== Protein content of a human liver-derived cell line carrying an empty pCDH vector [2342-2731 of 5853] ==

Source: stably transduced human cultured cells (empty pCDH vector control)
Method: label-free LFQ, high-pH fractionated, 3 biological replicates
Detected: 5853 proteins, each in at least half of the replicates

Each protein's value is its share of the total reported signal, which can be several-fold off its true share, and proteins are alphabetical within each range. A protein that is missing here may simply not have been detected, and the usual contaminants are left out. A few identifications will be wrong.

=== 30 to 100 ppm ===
AARSD1 Alanyl-tRNA editing protein Aarsd1
AASDHPPT L-aminoadipate-semialdehyde dehydrogenase-phosphopantetheinyl transferase
AATF Protein AATF
ABCC1 Multidrug resistance-associated protein 1
ABI1 Abl interactor 1
ACAD9 Complex I assembly factor ACAD9, mitochondrial
ACP1 Low molecular weight phosphotyrosine protein phosphatase
ACSS2 Acetyl-coenzyme A synthetase, cytoplasmic
ACTBL2 Beta-actin-like protein 2
ACTR1B Beta-centractin
ADD3 Gamma-adducin
AHR Aryl hydrocarbon receptor
AKAP1 A-kinase anchor protein 1, mitochondrial
ALG5 Dolichyl-phosphate beta-glucosyltransferase
ANAPC5 Anaphase-promoting complex subunit 5
ANKFY1 Rabankyrin-5
APLP2 Amyloid beta precursor like protein 2
ARFGAP2 ADP-ribosylation factor GTPase-activating protein 2
ARFGAP3 ADP-ribosylation factor GTPase-activating protein 3
ARFIP1 Arfaptin-1
ARHGAP17 Rho GTPase-activating protein 17
ARHGAP18 Rho GTPase-activating protein 18
ARHGEF12 Rho guanine nucleotide exchange factor 12
ARL6IP5 PRA1 family protein 3
ARPC1A Actin-related protein 2/3 complex subunit 1A
ASMTL Probable bifunctional dTTP/UTP pyrophosphatase/methyltransferase protein
ATAD1 Outer mitochondrial transmembrane helix translocase
ATAD3A ATPase family AAA domain-containing protein 3A
ATG16L1 Autophagy-related protein 16-1
ATP6V1G1 V-type proton ATPase subunit G 1
ATP7A Copper-transporting ATPase 1
B2M Beta-2-microglobulin
BAZ1B Tyrosine-protein kinase BAZ1B
BCAS1 Breast carcinoma-amplified sequence 1
BNIP1 Vesicle transport protein SEC20
BRAT1 Integrator complex assembly factor BRAT1
BRCC3 Lys-63-specific deubiquitinase BRCC36
BROX BRO1 domain-containing protein BROX
C6orf120 UPF0669 protein C6orf120
CAB39 Calcium-binding protein 39
CCDC12 Coiled-coil domain-containing protein 12
CCDC22 Coiled-coil domain-containing protein 22
CCDC51 Mitochondrial potassium channel
CCDC6 Coiled-coil domain-containing protein 6
CD2BP2 CD2 antigen cytoplasmic tail-binding protein 2
CDC42BPB Serine/threonine-protein kinase MRCK beta
CDK12 Cyclin-dependent kinase 12
CDK2 Cyclin-dependent kinase 2
CDK7 Cyclin-dependent kinase 7
CENPV Centromere protein V
CFDP1 Craniofacial development protein 1
CHCHD4 Mitochondrial intermembrane space import and assembly protein 40
CHCHD5 Coiled-coil-helix-coiled-coil-helix domain-containing protein 5
CHUK Inhibitor of nuclear factor kappa-B kinase subunit alpha
CLASP2 CLIP-associating protein 2
CLPTM1 Putative lipid scramblase CLPTM1
CLTA Clathrin light chain A
CNOT9 CCR4-NOT transcription complex subunit 9
CNP 2',3'-cyclic-nucleotide 3'-phosphodiesterase
COG1 Conserved oligomeric Golgi complex subunit 1
COG7 Conserved oligomeric Golgi complex subunit 7
CPEB4 Cytoplasmic polyadenylation element-binding protein 4
CRAT Carnitine O-acetyltransferase
CRELD2 Protein disulfide isomerase CRELD2
CRTAP Cartilage-associated protein
CRYZL1 Quinone oxidoreductase-like protein 1
CUTC Copper homeostasis protein cutC homolog
CWC22 Pre-mRNA-splicing factor CWC22 homolog
CWC27 Spliceosome-associated protein CWC27 homolog
CYP20A1 Cytochrome P450 20A1
DCUN1D5 DCN1-like protein 5
DDAH2 Putative hydrolase DDAH2
DDI2 Protein DDI1 homolog 2
DDX24 ATP-dependent RNA helicase DDX24
DDX50 ATP-dependent RNA helicase DDX50
DHX37 Probable ATP-dependent RNA helicase DHX37
DIDO1 Death-inducer obliterator 1
DIMT1 Dimethyladenosine transferase
DNAJC11 DnaJ homolog subfamily C member 11
DNAJC5 DnaJ homolog subfamily C member 5
DNAJC8 DnaJ homolog subfamily C member 8
DOHH Deoxyhypusine hydroxylase
DPY30 Protein dpy-30 homolog
DRG2 Developmentally-regulated GTP-binding protein 2
EED Polycomb protein EED
EEIG2 EEIG family member 2
EHBP1 EH domain-binding protein 1
EIF1B Eukaryotic translation initiation factor 1b
EIF2B4 Translation initiation factor eIF2B subunit delta
EIF2D Eukaryotic translation initiation factor 2D
ELP2 Elongator complex protein 2
EMC8 ER membrane protein complex subunit 8
ENSA Alpha-endosulfine
EPCAM Epithelial cell adhesion molecule
EPN1 Epsin-1
EPS15 Epidermal growth factor receptor substrate 15
ERAL1 GTPase Era, mitochondrial
ERC1 ELKS/Rab6-interacting/CAST family member 1
ERLIN1 Erlin-1
ERMP1 Endoplasmic reticulum metallopeptidase 1
EXOSC1 Exosome complex component CSL4
EXOSC4 Exosome complex component RRP41
EXOSC6 Exosome complex component MTR3
FADS1 Acyl-CoA (8-3)-desaturase
FAF1 FAS-associated factor 1
FAM111B Serine protease FAM111B
FAM162A Protein FAM162A
FAM169A Soluble lamin-associated protein of 75 kDa
FANCD2 Fanconi anemia group D2 protein
FAR1 Fatty acyl-CoA reductase 1
FDXR NADPH:adrenodoxin oxidoreductase, mitochondrial
FIP1L1 Pre-mRNA 3'-end-processing factor FIP1
FKBP15 FK506-binding protein 15
GALK2 N-acetylgalactosamine kinase
GATC Glutamyl-tRNA(Gln) amidotransferase subunit C, mitochondrial
GDPD1 Lysophospholipase D GDPD1
GEMIN4 Gem-associated protein 4
GID8 Glucose-induced degradation protein 8 homolog
GLB1 Beta-galactosidase
GNA11 Guanine nucleotide-binding protein subunit alpha-11
GNG5 Guanine nucleotide-binding protein G(I)/G(S)/G(O) subunit gamma-5
GOLGA4 Golgin subfamily A member 4
GOLIM4 Golgi integral membrane protein 4
GOLM2 Protein GOLM2
GOPC Golgi-associated PDZ and coiled-coil motif-containing protein
GOSR1 Golgi SNAP receptor complex member 1
GPT2 Alanine aminotransferase 2
GPX4 Phospholipid hydroperoxide glutathione peroxidase GPX4
GRN Progranulin
GSK3B Glycogen synthase kinase-3 beta
HAGH Hydroxyacylglutathione hydrolase, mitochondrial
HECTD1 E3 ubiquitin-protein ligase HECTD1
HIP1 Huntingtin-interacting protein 1
HLTF Helicase-like transcription factor
HMGCL Hydroxymethylglutaryl-CoA lyase, mitochondrial
HOOK1 Protein Hook homolog 1
HTATIP2 Protein HTATIP2
IDH3G Isocitrate dehydrogenase [NAD] subunit gamma, mitochondrial
IFITM3 Interferon-induced transmembrane protein 3
IMP3 U3 small nucleolar ribonucleoprotein protein IMP3
INPP1 Inositol polyphosphate 1-phosphatase
IPO8 Importin-8
ISCU Iron-sulfur cluster assembly enzyme ISCU
ISG15 Ubiquitin-like protein ISG15
ISOC2 Isochorismatase domain-containing protein 2
ITGA5 Integrin alpha-5
ITPRID2 Protein ITPRID2
KGD4 Alpha-ketoglutarate dehydrogenase component 4
KIF13B Kinesin-like protein KIF13B
KIF4A Chromosome-associated kinesin KIF4A
KRI1 Protein KRI1 homolog
KRR1 KRR1 small subunit processome component homolog
L2HGDH L-2-hydroxyglutarate dehydrogenase, mitochondrial
LARP4B La-related protein 4B
LEMD3 Inner nuclear membrane protein Man1
LMAN2L VIP36-like protein
LMCD1 LIM and cysteine-rich domains protein 1
LRRC1 Leucine-rich repeat-containing protein 1
LRRFIP2 Leucine-rich repeat flightless-interacting protein 2
LRWD1 Leucine-rich repeat and WD repeat-containing protein 1
LSM4 U6 snRNA-associated Sm-like protein LSm4
LSR Lipolysis-stimulated lipoprotein receptor
LYRM7 Complex III assembly factor LYRM7
LZIC Protein LZIC
MAD1L1 Mitotic spindle assembly checkpoint protein MAD1
MAGEA10 Melanoma-associated antigen 10
MAN2B1 Lysosomal alpha-mannosidase
MAP2K1 Dual specificity mitogen-activated protein kinase kinase 1
MAP2K3 Dual specificity mitogen-activated protein kinase kinase 3
MAPK14 Mitogen-activated protein kinase 14
MEX3D RNA-binding protein MEX3D
MFAP1 Microfibrillar-associated protein 1
MICAL1 [F-actin]-monooxygenase MICAL1
MOB4 MOB-like protein phocein
MPDU1 Mannose-P-dolichol utilization defect 1 protein
MRPL1 Large ribosomal subunit protein uL1m
MRPL15 Large ribosomal subunit protein uL15m
MRPL16 Large ribosomal subunit protein uL16m
MRPL21 Large ribosomal subunit protein bL21m
MRPL22 Large ribosomal subunit protein uL22m
MRPL41 Large ribosomal subunit protein mL41
MRPL48 Large ribosomal subunit protein mL48
MRPS10 Small ribosomal subunit protein uS10m
MRPS25 Small ribosomal subunit protein mS25
MRPS26 Small ribosomal subunit protein mS26
MRPS31 Small ribosomal subunit protein mS31
MSI2 RNA-binding protein Musashi homolog 2
MSMO1 Methylsterol monooxygenase 1
MTA1 Metastasis-associated protein MTA1
MTOR Serine/threonine-protein kinase mTOR
MTX2 Metaxin-2
NAA35 N-alpha-acetyltransferase 35, NatC auxiliary subunit
NAPG Gamma-soluble NSF attachment protein
NBN Nibrin
NCOA5 Nuclear receptor coactivator 5
NDC1 Nucleoporin NDC1
NDRG1 Protein NDRG1
NDUFA4 Cytochrome c oxidase subunit NDUFA4
NDUFC2/NDUFC2-KCTD14 NADH dehydrogenase [ubiquinone] 1 subunit C2
NDUFS5 NADH dehydrogenase [ubiquinone] iron-sulfur protein 5
NECTIN2 Nectin-2
NEDD1 Protein NEDD1
NELFB Negative elongation factor B
NFKB1 Nuclear factor NF-kappa-B p105 subunit
NIBAN2 Protein Niban 2
NIPBL Nipped-B-like protein
NKRF NF-kappa-B-repressing factor
NOL10 Nucleolar protein 10
NOL9 Polynucleotide 5'-hydroxyl-kinase NOL9
NOP14 Nucleolar protein 14
NOP16 Nucleolar protein 16
NR3C1 Glucocorticoid receptor
NRAS GTPase NRas
NT5C3A Cytosolic 5'-nucleotidase 3A
NUBP2 Cytosolic Fe-S cluster assembly factor NUBP2
NUDT2 Bis(5'-nucleosyl)-tetraphosphatase [asymmetrical]
NUDT9 ADP-ribose pyrophosphatase, mitochondrial
OCRL Inositol polyphosphate 5-phosphatase OCRL
OGA Protein O-GlcNAcase
OSBPL3 Oxysterol-binding protein-related protein 3
OSBPL8 Oxysterol-binding protein-related protein 8
PBK Lymphokine-activated killer T-cell-originated protein kinase
PCBP3 Poly(rC)-binding protein 3
PCCB Propionyl-CoA carboxylase beta chain, mitochondrial
PCID2 PCI domain-containing protein 2
PCYT1A Choline-phosphate cytidylyltransferase A
PCYT2 Ethanolamine-phosphate cytidylyltransferase
PDCD10 Programmed cell death protein 10
PDE4DIP Myomegalin
PDPR Pyruvate dehydrogenase phosphatase regulatory subunit, mitochondrial
PDS5B Sister chromatid cohesion protein PDS5 homolog B
PHIP PH-interacting protein
PIGU GPI-anchor transamidase component PIGU
PLCG1 1-phosphatidylinositol 4,5-bisphosphate phosphodiesterase gamma-1
PMS2 Mismatch repair endonuclease PMS2
PMVK Phosphomevalonate kinase
PNO1 RNA-binding protein PNO1
PNPLA6 Patatin-like phospholipase domain-containing protein 6
POGZ Pogo transposable element with ZNF domain
POLR1B DNA-directed RNA polymerase I subunit RPA2
POLR2E DNA-directed RNA polymerases I, II, and III subunit RPABC1
POLR3C DNA-directed RNA polymerase III subunit RPC3
POLRMT DNA-directed RNA polymerase, mitochondrial
POP1 Ribonucleases P/MRP protein subunit POP1
PPFIBP1 Liprin-beta-1
PPL Periplakin
PPM1B Protein phosphatase 1B
PPP1R10 Serine/threonine-protein phosphatase 1 regulatory subunit 10
PPP2R5E Serine/threonine-protein phosphatase 2A 56 kDa regulatory subunit epsilon isoform
PPP3CA Protein phosphatase 3 catalytic subunit alpha
PPP4R3A Serine/threonine-protein phosphatase 4 regulatory subunit 3A
PPP6R2 Serine/threonine-protein phosphatase 6 regulatory subunit 2
PPWD1 Peptidylprolyl isomerase domain and WD repeat-containing protein 1
PRKAG1 5'-AMP-activated protein kinase subunit gamma-1
PRKCA Protein kinase C alpha type
PRORP Mitochondrial ribonuclease P catalytic subunit
PRPF31 U4/U6 small nuclear ribonucleoprotein Prp31
PRPF38B Pre-mRNA-splicing factor 38B
PRRC1 Protein PRRC1
PRXL2A Peroxiredoxin-like 2A
PSMG2 Proteasome assembly chaperone 2
PTBP2 Polypyrimidine tract-binding protein 2
PTPN23 Tyrosine-protein phosphatase non-receptor type 23
PUM1 Pumilio homolog 1
PXN Paxillin
PYCR3 Pyrroline-5-carboxylate reductase 3
QRSL1 Glutamyl-tRNA(Gln) amidotransferase subunit A, mitochondrial
QSOX2 Sulfhydryl oxidase 2
RAB11FIP1 Rab11 family-interacting protein 1
RAB23 Ras-related protein Rab-23
RAB32 Ras-related protein Rab-32
RAB4A Ras-related protein Rab-4A
RAB6C/RAB6D Ras-related protein Rab-6C
RABEP1 Rab GTPase-binding effector protein 1
RABGGTA Geranylgeranyl transferase type-2 subunit alpha
RAD18 E3 ubiquitin-protein ligase RAD18
RAD21 Double-strand-break repair protein rad21 homolog
RANBP9 Ran-binding protein 9
RAP1A Ras-related protein Rap-1A
RAP1GDS1 Rap1 GTPase-GDP dissociation stimulator 1
RASA1 Ras GTPase-activating protein 1
RBBP9 Serine hydrolase RBBP9
RBM42 RNA-binding protein 42
RCC1L RCC1-like G exchanging factor-like protein
REEP5 Receptor expression-enhancing protein 5
REEP6 Receptor expression-enhancing protein 6
RELN Reelin
REPS1 RalBP1-associated Eps domain-containing protein 1
RETSAT All-trans-retinol 13,14-reductase
REXO4 RNA exonuclease 4
RHPN2 Rhophilin-2
RIOK1 Serine/threonine-protein kinase RIO1
RMDN1 Regulator of microtubule dynamics protein 1
RNF114 E3 ubiquitin-protein ligase RNF114
RNF214 RING finger protein 214
RNMT mRNA cap guanine-N(7) methyltransferase
RPAP1 RNA polymerase II-associated protein 1
RPRD2 Regulation of nuclear pre-mRNA domain-containing protein 2
RPS6KA1 Ribosomal protein S6 kinase alpha-1
RRAS Ras-related protein R-Ras
RTF1 RNA polymerase-associated protein RTF1 homolog
RTKN Rhotekin
SCCPDH Saccharopine dehydrogenase-like oxidoreductase
SCRIB Protein scribble homolog
SEC24B Protein transport protein Sec24B
SETD3 Actin-histidine N-methyltransferase
SFXN3 Sideroflexin-3
SGPL1 Sphingosine-1-phosphate lyase 1
SH3BGRL Adapter SH3BGRL
SLC25A20 Mitochondrial carnitine/acylcarnitine carrier protein
SLC35A4 SLC35A4 upstream open reading frame protein
SLC38A10 Solute carrier family 38 member 10
SLC39A14 Metal cation symporter ZIP14
SMAP1 Stromal membrane-associated protein 1
SMAP2 Stromal membrane-associated protein 2
SMARCB1 SWI/SNF-related matrix-associated actin-dependent regulator of chromatin subfamily B member 1
SMN1 Survival motor neuron protein
SNAP29 Synaptosomal-associated protein 29
SNX27 Sorting nexin-27
SNX4 Sorting nexin-4
STAMBP STAM-binding protein
STX4 Syntaxin-4
SUPV3L1 ATP-dependent RNA helicase SUPV3L1, mitochondrial
SYNGR2 Synaptogyrin-2
SYVN1 E3 ubiquitin-protein ligase synoviolin
TATDN1 Deoxyribonuclease TATDN1
TAX1BP3 Tax1-binding protein 3
TBC1D13 TBC1 domain family member 13
TBC1D9B TBC1 domain family member 9B
TBL1X F-box-like/WD repeat-containing protein TBL1X
TBPL1 TATA box-binding protein-like 1
TEX10 Testis-expressed protein 10
TFAM Transcription factor A, mitochondrial
THOC3 THO complex subunit 3
TIGAR Fructose-2,6-bisphosphatase TIGAR
TM9SF1 Transmembrane 9 superfamily member 1
TMEM109 Voltage-gated monoatomic cation channel TMEM109
TMEM126A Transmembrane protein 126A
TMEM165 Putative divalent cation/proton antiporter TMEM165
TMEM33 Transmembrane protein 33
TMEM41A Transmembrane protein 41A
TMF1 TATA element modulatory factor
TMTC3 Protein O-mannosyl-transferase TMTC3
TNIK TRAF2 and NCK-interacting protein kinase
TOM1 Target of Myb1 membrane trafficking protein
TPMT Thiopurine S-methyltransferase
TRIM33 E3 ubiquitin-protein ligase TRIM33
TRIP10 Cdc42-interacting protein 4
TRIR Telomerase RNA component interacting RNase
TRNT1 CCA tRNA nucleotidyltransferase 1, mitochondrial
TRRAP Transformation/transcription domain-associated protein
TSG101 Tumor susceptibility gene 101 protein
TTC27 Tetratricopeptide repeat protein 27
TTF2 Transcription termination factor 2
TUBGCP2 Gamma-tubulin complex component 2
TUBGCP3 Gamma-tubulin complex component 3
TXNDC9 Thioredoxin domain-containing protein 9
UBA5 Ubiquitin-like modifier-activating enzyme 5
UBE2G1 Ubiquitin-conjugating enzyme E2 G1
UBE2Q1 Ubiquitin-conjugating enzyme E2 Q1
UBE2Z Ubiquitin-conjugating enzyme E2 Z
UBE3C Ubiquitin-protein ligase E3C
UBL4A Ubiquitin-like protein 4A
UBLCP1 Ubiquitin-like domain-containing CTD phosphatase 1
UBR5 E3 ubiquitin-protein ligase UBR5
UFC1 Ubiquitin-fold modifier-conjugating enzyme 1
UPP1 Uridine phosphorylase 1
UQCC2 Ubiquinol-cytochrome c reductase complex assembly factor 2
UROD Uroporphyrinogen decarboxylase
USP11 Ubiquitin carboxyl-terminal hydrolase 11
USP8 Ubiquitin carboxyl-terminal hydrolase 8
UTP6 U3 small nucleolar RNA-associated protein 6 homolog
VAMP8 Vesicle-associated membrane protein 8
VPS28 Vacuolar protein sorting-associated protein 28 homolog
VPS33A Vacuolar protein sorting-associated protein 33A
WDR26 WD repeat-containing protein 26
WDR6 tRNA (34-2'-O)-methyltransferase regulator WDR6
WDR74 WD repeat-containing protein 74
WTAP Pre-mRNA-splicing regulator WTAP
XAB2 Pre-mRNA-splicing factor SYF1
XPNPEP3 Xaa-Pro aminopeptidase 3
XPO4 Exportin-4
YJU2 Splicing factor YJU2
YTHDC2 3'-5' RNA helicase YTHDC2
ZC3H11A Zinc finger CCCH domain-containing protein 11A
ZC3H18 Zinc finger CCCH domain-containing protein 18
ZNF598 E3 ubiquitin-protein ligase ZNF598
ZNHIT6 Box C/D snoRNA protein 1
ZRANB2 Zinc finger Ran-binding domain-containing protein 2
ZYX Zyxin